**GSC2 – 1,3-beta-glucan synthase component GSC2 in Saccharomyces cerevisiae**

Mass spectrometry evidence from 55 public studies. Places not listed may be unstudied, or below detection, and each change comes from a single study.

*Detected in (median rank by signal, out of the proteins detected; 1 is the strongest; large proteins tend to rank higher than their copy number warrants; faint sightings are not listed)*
• colonies — rank 660 of 2500 (1 study)
• cultured cells — rank 1300 of 3500 (42 studies, middle half 940 to 1800)
• meiotic cells — rank 1300 of 2600 (1 study)

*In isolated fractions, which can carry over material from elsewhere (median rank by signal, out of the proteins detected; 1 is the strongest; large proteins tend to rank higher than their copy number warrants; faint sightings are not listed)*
• cultured cells, nucleus — rank 100 of 3400 (1 study)
• cultured cells, vacuolar membrane — rank 420 of 2600 (1 study)

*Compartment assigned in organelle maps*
• plasma membrane — yeast cells

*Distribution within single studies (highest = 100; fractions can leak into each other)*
• fractions of cultured cells: ER membranes, Rtn1 immunoisolation 100, carbonate-washed membranes 56, crude membranes 27, whole 12

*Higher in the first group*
• tunicamycin (4 h) vs untreated, in rpn4 deletion cells [wild-type Saccharomyces cerevisiae cells grown in SCD medium]: 18x (n=4)
• nitrogen limitation (C/N 30) vs carbon limitation [Saccharomyces cerevisiae chemostat cultures at dilution rate 0.2 per hour]: 1.6x (n=2)
• nitrogen limitation (C/N 50) vs carbon limitation [Saccharomyces cerevisiae chemostat cultures at dilution rate 0.2 per hour]: 1.5x (n=2)
• Hsf1 depletion with Msn2/Msn4 deletion vs control strain, at 37 °C for 30 min [Saccharomyces cerevisiae anchor-away strain cells]: 3.1x (n=3)
• Hsf1 depletion with Msn2/Msn4 deletion vs control strain, at 42 °C for 30 min [Saccharomyces cerevisiae anchor-away strain cells]: 2.1x (n=3)
• 10 h vs 0 h in sporulation medium [diploid SK1 budding yeast cells]: 2.5x (n=3)
• rrp6 deletion vs wild type, both naive [Saccharomyces cerevisiae BY4741 rrp6 deletion cells vs Saccharomyces cerevisiae BY4741 wild-type cells]: 3.4x (n=4)
• ubc4 deletion vs wild type [exponentially growing Saccharomyces cerevisiae W303 cells in YEPD medium at 25 °C]: 1.4x (n=3)
• 41°C for 4 h vs 25°C, in wild-type [Saccharomyces cerevisiae BY4741 cells grown in YPD]: 3.7x (n=3)
• 8 mM DTT (2 h) vs untreated [whole-cell homogenate of Saccharomyces cerevisiae (strain SSY122) cells grown in SCD medium]: quantified only in DTT (n=3)
• 2 ug/ml tunicamycin (3 h) vs untreated [whole-cell homogenate of Saccharomyces cerevisiae (strain SSY122) cells grown in SCD medium]: quantified only in tunicamycin (n=3)
• vps1 deletion vs wild type [vacuoles isolated from Saccharomyces cerevisiae cells]: 18x (n=3)

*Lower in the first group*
• two-compartment scale-down system with glucose gradients vs single well-mixed chemostat [glucose-limited chemostat cultures of Saccharomyces cerevisiae CEN.PK113-7D]: 1.6x (n=18)
• Zeocin vs untreated, in wild-type cells [chromatin fraction of alpha-factor G1-arrested Saccharomyces cerevisiae cells]: 1.3x (n=3)
• 2 h recovery vs YPE growth, wild type [Saccharomyces cerevisiae cells]: 1.8x (n=3)
• ndt80 deletion vs wild type, both at 10 h in sporulation medium [diploid SK1 budding yeast cells]: 3.3x (n=3)
• spe1 deletion vs wild type, both under 6 h nitrogen starvation [Saccharomyces cerevisiae BY4741 yeast cells]: 1.7x (n=4)
• atg13 deletion vs wild type, both under nitrogen starvation [Saccharomyces cerevisiae W303-derived yeast cells]: 1.6x (n=3)
• desiccated and rehydrated soluble fraction vs total lysate [clarified lysate of Saccharomyces cerevisiae BY4742 cells from log-phase culture]: 1.5x (n=3)

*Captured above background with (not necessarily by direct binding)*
• Sgo1-FLAG pull-down vs untagged control [anti-FLAG pull-downs of Sgo1-6His-3FLAG from benomyl-arrested Saccharomyces cerevisiae cells vs anti-FLAG pull-downs of untagged Sgo1 from benomyl-arrested Saccharomyces cerevisiae cells]: 2.6x (n=5)
• Utp18-GFP pull-down vs GFP alone, both with empty vector [GFP-Trap pull-downs from baker's yeast cells]: 2.1x (n=4)
• intermembrane space APEX vs no APEX, wild type [streptavidin pull-downs of biotinylated proteins from isolated mitochondria of Saccharomyces cerevisiae]: quantified only in WT IMS-APEX (n=4)

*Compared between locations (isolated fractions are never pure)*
• Elo3-isolated ER membranes vs whole cell lysate [Saccharomyces cerevisiae cells expressing Elo3 bait grown in SCD complete medium]: 24x higher (n=3)
• Rtn1-isolated ER membranes vs whole cell lysate [Saccharomyces cerevisiae cells expressing Rtn1 bait grown in SCD complete medium]: 23x higher (n=3)